# RETN, Resistin in Sus scrofa

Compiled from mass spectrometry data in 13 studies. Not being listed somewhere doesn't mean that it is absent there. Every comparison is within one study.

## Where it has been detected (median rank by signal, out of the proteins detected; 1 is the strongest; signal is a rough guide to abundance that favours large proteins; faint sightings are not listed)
- lung  no. 140 of 2800 (2 studies, 61 to 210)
- airway leukocytes  no. 140 of 2400 (1 study)
- lung  no. 620 of 4200 (2 studies, 410 to 840)
- lung upper lobe  no. 770 of 2900 (1 study)
- lung lower lobe  no. 890 of 3200 (1 study)
- sperm  no. 700 of 1800 (1 study)
- liver  no. 1700 of 5600 (1 study)
- vocal fold  no. 1100 of 1600 (1 study)
- heart  no. 1500 of 2400 (1 study)
- kidney  no. 1900 of 3300 (1 study)
- proximal colon  no. 2100 of 3500 (1 study)
- right ventricle  no. 2700 of 5000 (1 study)
- right atrium  no. 3000 of 5200 (1 study)
- left ventricle  no. 3100 of 5000 (1 study)
- longissimus dorsi muscle  no. 3400 of 5100 (1 study)

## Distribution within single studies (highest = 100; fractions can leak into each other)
- proximal colon 100, distal colon 83, jejunum 55

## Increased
- endpoint after lavage and harmful ventilation vs before injury, in lung biopsies of anaesthetised Yorkshire pigs: 9.8-fold (n=2)

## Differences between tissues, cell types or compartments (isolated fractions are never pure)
- jejunum vs proximal colon, in gastrointestinal mucus of adult pig: 1.8-fold lower (n=3)